CL 18:2_16:1_16:1_16:1

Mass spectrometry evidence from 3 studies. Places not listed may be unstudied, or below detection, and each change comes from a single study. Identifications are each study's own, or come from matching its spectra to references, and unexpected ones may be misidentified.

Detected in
- A549 cells (Homo sapiens): 1 study
- LS174T cells (Homo sapiens): 1 study
- MIA PaCa-2 cells (Homo sapiens): 1 study
- liver (Mus musculus): 1 study